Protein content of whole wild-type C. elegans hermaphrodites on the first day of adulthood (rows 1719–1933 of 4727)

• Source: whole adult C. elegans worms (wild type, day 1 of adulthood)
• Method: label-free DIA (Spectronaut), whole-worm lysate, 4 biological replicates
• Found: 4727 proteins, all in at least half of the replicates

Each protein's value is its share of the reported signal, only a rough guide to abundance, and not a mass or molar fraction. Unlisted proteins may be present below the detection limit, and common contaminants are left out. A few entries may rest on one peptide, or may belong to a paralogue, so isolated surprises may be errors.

Rank	Gene	Accession	Name	Share (ppm)
1719	CELE_Y45F10D.2	O45945	SEA domain-containing protein	81
1720	nhx-2	Q8T5S1	Na(+)/H(+) exchanger protein 2	80
1721	let-721	Q11190	Electron transfer flavoprotein-ubiquinone oxidoreductase, mitochondrial	80
1722	C04G2.9	Q17633	Nematode Specific Peptide family	80
1723	hmg-12	G5EDQ2	High mobility group protein hmg-12	80
1724	grd-10	O44471	GRounDhog (Hedgehog-like family)	80
1725	CELE_K05C4.7	Q9XUU5	Armadillo repeat-containing protein 1	80
1726	nck-1	Q95PW9	NCK (Non-Catalytic region of tyrosine Kinase) adaptor protein family	80
1727	C03H5.3	O16657	SRF-dependent transcription regulation-associated protein	79
1728	hmp-1	P90947	Alpha-catenin-like protein hmp-1	79
1729	R151.8A	G5EG26	R151.8A protein	79
1730	elc-1	Q9BKS1	ELongin C	79
1731	pat-3	Q27874	Integrin beta pat-3	79
1732	CELE_M04F3.4	Q95Y96	EF-hand domain-containing protein	79
1733	CELE_R02C2.7	Q7KPV8	DUF4440 domain-containing protein	79
1734	CELE_F07C3.2	Q19147	UPF0506 domain-containing protein	79
1735	sph-1	O44511	SynaptoPHysin	79
1736	CELE_F09C8.1	O01300	Triacylglycerol lipase	79
1737	CELE_T08B1.1	A0A0K3AVV4	Major facilitator superfamily (MFS) profile domain-containing protein	79
1738	mcm-3	Q9XVR7	DNA helicase	79
1739	C48B6.2	O01513	U3 small nucleolar ribonucleoprotein protein imp3	79
1740	nono-1	B3GWA1	NONO (Conserved nuclear protein, aka PSF) homolog	79
1741	taco-1	Q965T4	Translational Activator of Cytochrome c Oxidase	78
1742	rsks-1	Q9NAH6	Ribosomal protein S6 kinase beta	78
1743	bgal-1	Q27526	Beta-galactosidase	78
1744	B0495.9	Q09218	Uncharacterized protein B0495.9	78
1745	mrps-17	Q11189	Small ribosomal subunit protein uS17m	78
1746	dhp-2	Q18677	Dihydropyrimidinase 2	78
1747	dylt-1	Q19416	DYnein Light chain (Tctex type)	78
1748	wago-1	Q21770	Argonaute protein wago-1	78
1749	pcp-5	P34676	Prolyl carboxy peptidase like protein 5	78
1750	rpb-5	Q9N5K2	DNA-directed RNA polymerases I, II, and III subunit RPABC1	78
1751	C02G6.2	Q17593	Insulin-degrading enzyme	78
1752	CELE_F20A1.1	Q19615	Secreted protein	78
1753	pcbd-1	Q9TZH6	Putative pterin-4-alpha-carbinolamine dehydratase	78
1754	prdx-6	Q8MXT1	PeRoxireDoXin	77
1755	CELE_F54D7.2	O44732	EthanolaminePhosphoTransferase 1 homolog	77
1756	pqn-27	O02238	Prion-like-(Q/N-rich)-domain-bearing protein	77
1757	ufd-1	Q19584	Ubiquitin fusion degradation protein 1 homolog	77
1758	CELE_R193.2	Q9N5F6	VWFA domain-containing protein	77
1759	tomm-70	Q02335	Mitochondrial import receptor subunit tomm-70	77
1760	xpo-1	Q23089	EXPOrtin (Nuclear export receptor)	77
1761	elo-5	Q20300	Long chain fatty acid elongase 5	77
1762	mrp-5	G5EE72	Multidrug resistance-associated protein 5	77
1763	snpn-1	O44445	SNAPIN protein homolog	77
1764	CELE_F53F4.13	Q20724	Minor capsid protein	77
1765	mrps-25	Q9N361	Small ribosomal subunit protein mS25	77
1766	got-2.1	O01804	Aspartate aminotransferase	77
1767	aman-1	Q20829	Alpha-mannosidase	77
1768	C06A1.2	H2FLG7	Transcellular chaperone signaling (X)cross tissue	77
1769	CELE_F01F1.15	Q95QN1	DUF3456 domain-containing protein	77
1770	CELE_F13G3.10	G5ECC1	Nascent polypeptide-associated complex subunit alpha-like UBA domain-containing protein	77
1771	CELE_F26D2.15	G5ECL7	DeHydrogenases, Short chain	77
1772	prp-8	P34369	Pre-mRNA-splicing factor 8 homolog	77
1773	pod-1	G5EDS2	Coronin-7	77
1774	ech-2	D1MN80	Enoyl-CoA Hydratase	77
1775	ddo-3	O01739	D-aspartate oxidase 3	76
1776	spp-23	Q6AW11	SaPosin-like Protein family	76
1777	CELE_R04B5.5	Q21702	Sorbitol dehydrogenase	76
1778	asns-2	Q21463	Asparagine synthetase	76
1779	CELE_F42C5.9	Q20329	PH domain-containing protein	76
1780	praf-3	H2KZJ7	PRA1 family protein	76
1781	emb-8	Q09590	NADPH--cytochrome P450 reductase	76
1782	pges-2	Q21925	ProstaGlandin E Synthase homolog	76
1783	tcer-1	Q95PX7	TransCription Elongation Regulator homolog	76
1784	CELE_W04C9.4	Q9TZE4	Uncharacterized protein	76
1785	CELE_F01D5.1	Q9XVB1	ShKT domain-containing protein	76
1786	arx-5	Q9XWV3	Probable actin-related protein 2/3 complex subunit 3	75
1787	imb-1	Q9BIB8	IMportin Beta family	75
1788	hsp-75	Q2L6Y6	Heat Shock Protein	75
1789	dap-3	G5EFC8	Mammalian cell Death Associated Protein related	75
1790	rnp-2	Q21322	RNP (RRM RNA binding domain) containing	75
1791	Y47D3A.21	Q9NAH4	Density-regulated protein homolog	75
1792	C18B2.4	Q18075	GRAM domain-containing protein	75
1793	cnb-1	G5EDN6	Protein phosphatase 2B regulatory subunit cnb-1	75
1794	mrps-26	Q95QS3	Mitochondrial Ribosomal Protein, Small	75
1795	mct-4	H2L0E5	MonoCarboxylate Transporter family	75
1796	cor-1	Q21624	Coronin-like protein cor-1	75
1797	pph-5	Q9NES8	Serine/threonine-protein phosphatase 5	75
1798	exc-4	Q8WQA4	Chloride intracellular channel exc-4	75
1799	unc-34	A0A0K3AT36	VASP tetramerisation domain-containing protein	75
1800	fbxb-90	Q2V079	F-box B protein	75
1801	gcp-2.1	P91406	Glutamate carboxypeptidase 2 homolog	74
1802	cks-1	Q17868	Cyclin-dependent kinases regulatory subunit	74
1803	CELE_R04F11.5	Q8WQD7	Mitochondrial import inner membrane translocase subunit Tim29	74
1804	C35D10.10	Q18484	Thioredoxin-related transmembrane protein 2 homolog	74
1805	toe-1	Q23495	HEAT repeat-containing protein 1 homolog	74
1806	mrpl-40	Q9TZ90	Mitochondrial Ribosomal Protein, Large	74
1807	pqn-31	H2KY72	Prion-like-(Q/N-rich)-domain-bearing protein	74
1808	CELE_Y18D10A.11	Q9XW20	Dynein regulatory complex subunit 4	74
1809	skr-12	G5EGD5	Skp1-related protein	74
1810	CELE_F53F4.11	Q20720	Ribosomal L1 domain-containing protein	74
1811	vem-1	Q7YZW5	Protein vem-1	74
1812	gstk-1	Q09652	Glutathione S-transferase kappa 1	74
1813	dss-1	Q95Y72	Probable 26S proteasome complex subunit dss-1	74
1814	lron-7	H2L0D5	ELRR (Extracellular Leucine-Rich Repeat) ONly	74
1815	CELE_ZK822.2	Q23614	SXP/RAL-2 family protein Ani s 5-like cation-binding domain-containing protein	73
1816	C02G6.1	Q17592	Uncharacterized protein	73
1817	mrps-11	Q23155	Mitochondrial Ribosomal Protein, Small	73
1818	ttr-30	Q22341	TransThyretin-Related family domain	73
1819	ubc-14	Q9U1Q1	UBiquitin Conjugating enzyme	73
1820	grsp-2	C6KRI7	Glycine Rich Secreted Protein	73
1821	CELE_Y60A3A.21	Q8I4C1	Conserved secreted protein	73
1822	cdr-6	G5EET3	CaDmium Responsive	73
1823	srap-1	G5ECB4	Serine Rich Adhesion Protein-like	73
1824	tsp-8	Q19983	Tetraspanin	73
1825	arrd-25	Q17624	ARRestin Domain protein	73
1826	aps-1	O16369	AdaPtin, Small chain (Clathrin associated complex)	73
1827	hsp-16.1	P34696	Heat shock protein Hsp-16.1/Hsp-16.11	73
1828	cyn-6	P52014	Peptidyl-prolyl cis-trans isomerase 6	73
1829	CELE_Y47G6A.18	Q9N3S8	Golgi phosphoprotein 3 homolog sauron	73
1830	T24H10.1	P52652	Putative transcription elongation factor S-II	73
1831	nkat-3	Q5FC69	Nematode Kynurenine AminoTransferase	73
1832	F07F6.4	Q09531	Uncharacterized protein F07F6.4	73
1833	arx-7	O61861	Actin-related protein 2/3 complex subunit 5	73
1834	col-124	Q9NAR3	COLlagen	73
1835	ddx-15	Q20875	Pre-mRNA-splicing factor ATP-dependent RNA helicase ddx-15	73
1836	tag-10	A0A131MBC3	DPPIV_N domain-containing protein	73
1837	cht-3	Q18143	Chitinase-like protein C25A8.4	72
1838	dao-5	Q9XVS4	Nucleolar protein dao-5	72
1839	hmg-1.2	Q09390	High mobility group protein 1.2	72
1840	CELE_R02F2.9	Q95QC2	Large ribosomal subunit protein mL62	72
1841	alg-1	G5EES3	Protein argonaute	72
1842	CELE_F49D11.10	A7DT40	WD_REPEATS_REGION domain-containing protein	72
1843	mrpl-41	P90993	Large ribosomal subunit protein mL41	72
1844	elo-2	Q9XVQ9	Long chain fatty acid elongase 2	72
1845	CELE_D2092.4	P91194	Thioredoxin domain-containing protein	72
1846	pabp-2	Q93233	PolyA Binding Protein (Nuclear)	72
1847	ral-1	H2L0Q6	RAL (Ras-related GTPase) homolog	72
1848	CELE_F07E5.5	P91223	CCHC-type domain-containing protein	72
1849	CELE_F21C10.10	Q19660	3-hydroxyacyl-CoA dehydrogenase NAD binding domain-containing protein	72
1850	unc-57	B1V8A0	Endophilin-A homolog	72
1851	mpc-2	O01578	Probable mitochondrial pyruvate carrier 2	72
1852	aqp-7	Q21473	AQuaPorin or aquaglyceroporin related	72
1853	ttll-12	Q09512	Tubulin--tyrosine ligase-like protein 12	72
1854	CELE_F21D5.1	Q19680	Phosphoacetylglucosamine mutase	72
1855	ife-1	O45551	Eukaryotic translation initiation factor 4E-1	72
1856	sds-22	P45969	Protein phosphatase 1 regulatory subunit SDS22 homolog	72
1857	pdhk-2	Q02332	Probable [pyruvate dehydrogenase (acetyl-transferring)] kinase, mitochondrial	72
1858	hsp-12.3	Q20164	Heat Shock Protein	72
1859	lys-2	O62416	Lysozyme-like protein 2	72
1860	C10B5.3	O16319	Uncharacterized protein	71
1861	CD4.3	O44159	Small ribosomal subunit protein uS10 domain-containing protein	71
1862	CELE_F35E12.6	O02358	CUB-like domain-containing protein	71
1863	C25H3.3	Q18187	Acyl-coenzyme A thioesterase 13	71
1864	C53H9.2	O01826	Large subunit GTPase 1 homolog	71
1865	ebp-1	Q9GRZ1	Microtubule End Binding Protein	71
1866	mrpl-24	P91353	Large ribosomal subunit protein uL24m	71
1867	dohh-1	Q17949	Deoxyhypusine hydroxylase	71
1868	CELE_W08F4.3	O02109	Sigma non-opioid intracellular receptor 1	71
1869	CELE_Y62H9A.4	Q9XWT4	DUF4362 domain-containing protein	71
1870	CELE_Y111B2A.12	E0R7L2	WD_REPEATS_REGION domain-containing protein	71
1871	emr-1	O01971	Emerin homolog 1	71
1872	smz-2	O02063	Sperm Meiosis PDZ domain containing proteins	71
1873	CELE_F49C12.9	P90879	UBA domain-containing protein	70
1874	clec-52	Q17452	C-type LECtin	70
1875	Y17G7B.18	Q9U2R0	Probable RNA methyltransferase Y17G7B.18	70
1876	CELE_ZK973.9	Q9N4L9	SS18 N-terminal domain-containing protein	70
1877	T19C3.3	Q10009	Uncharacterized protein T19C3.3	70
1878	cps-6	Q95NM6	Endonuclease G, mitochondrial	70
1879	CELE_W06A7.2	Q23186	Uncharacterized protein	70
1880	ndx-4	Q9U2M7	Bis(5'-nucleosyl)-tetraphosphatase [asymmetrical]	70
1881	arl-8	G5EDC6	ADP-ribosylation factor-like protein 8B	70
1882	rsp-2	Q23120	Probable splicing factor, arginine/serine-rich 2	70
1883	CELE_Y49E10.18	Q9XTU3	Fungal lipase-type domain-containing protein	70
1884	C33F10.14	Q5DX36	Protein HTATIP2	70
1885	spds-1	B4E3X6	SPermiDine Synthase	70
1886	cdgs-1	P53439	Phosphatidate cytidylyltransferase	70
1887	mrps-23	P34748	Small ribosomal subunit protein mS23	69
1888	hsp-12.1	O01263	Heat Shock Protein	69
1889	clec-150	O44871	C-type LECtin	69
1890	unc-85	Q19326	Probable histone chaperone asf-1	69
1891	hsr-9	Q7JKP6	Protein hsr-9	69
1892	cyn-12	Q18445	Peptidyl-prolyl cis-trans isomerase	69
1893	pgp-1	P34712	Multidrug resistance protein pgp-1	69
1894	CELE_Y50D4B.4	A0A0K3ASH9	PAW domain-containing protein	69
1895	CELE_Y49E10.16	Q9XTU5	Fungal lipase-type domain-containing protein	69
1896	hex-1	Q22492	Beta-hexosaminidase A	69
1897	cbl-1	O02215	Cystathionine Beta Lyase	69
1898	coq-5	P34666	2-methoxy-6-polyprenyl-1,4-benzoquinol methylase, mitochondrial	69
1899	mpst-3	H9G340	MercaptoPyruvate SulfurTransferase homolog	69
1900	msi-1	G5EFS2	RNA-binding protein Musashi homolog 1	69
1901	rpb-7	Q9N3C9	RNA Polymerase II (B) subunit	69
1902	uaf-2	Q9U2U0	U2AF splicing factor	69
1903	CELE_F40F8.5	H2L2A0	Expressed conserved protein	69
1904	Y45G12B.3	Q9N4Z0	L-2-hydroxyglutarate dehydrogenase, mitochondrial	69
1905	pgl-3	G5EBV6	Guanyl-specific ribonuclease pgl-3	69
1906	atgp-1	Q9XVU3	Amino acid Transporter GlycoProtein subunit	68
1907	acly-2	P90731	ATP-citrate synthase	68
1908	CELE_T10B5.3	O76407	Small-subunit processome Utp12 domain-containing protein	68
1909	col-93	Q9U348	COLlagen	68
1910	alg-2	O16720	Protein argonaute	68
1911	glrx-22	Q3Y400	Glutaredoxin domain-containing protein	68
1912	erh-1	Q22640	Enhancer of rudimentary homolog	68
1913	cni-1	Q22361	Protein cornichon homolog 1	68
1914	ifet-1	Q20898	Translational repressor ifet-1	68
1915	fce-1	Q9XVE5	CAAX prenyl protease 1 homolog	68
1916	CELE_Y69E1A.2	Q9XW38	Nematode Specific Peptide family	68
1917	C24D10.6	O44133	CHCH domain-containing protein	68
1918	mrps-16	Q10129	Small ribosomal subunit protein bS16m	68
1919	CELE_F39B2.3	O45496	15-oxoprostaglandin 13-reductase	67
1920	upp-1	Q23588	Uridine and thymidine phosphorylase	67
1921	srp-7	G5EBT3	Serine or cysteine protease inhibitor	67
1922	dhs-24	Q9U1Y6	DeHydrogenases, Short chain	67
1923	CELE_D1086.3	O17725	T20D4.11-like domain-containing protein	67
1924	CELE_Y45F10D.7	O62477	WD_REPEATS_REGION domain-containing protein	67
1925	CELE_H21P03.2	Q9XTV3	Non-structural maintenance of chromosomes element 4	67
1926	cyn-11	P52018	Peptidyl-prolyl cis-trans isomerase 11	67
1927	CELE_Y71G10AL.1	G4SPY0	RRM domain-containing protein	67
1928	gsto-1	P34345	Glutathione transferase omega-1	67
1929	CELE_R02F2.7	Q21649	Myb-binding protein 1A-like protein	67
1930	rnst-2	O61887	Ribonuclease T2 protein rnst-2	67
1931	CELE_F01F1.2	Q19093	COX assembly mitochondrial protein	67
1932	Y73F4A.1	Q9XWC2	DOMON domain-containing protein Y73F4A.1	67
1933	hxk-3	Q9N4A5	Phosphotransferase	67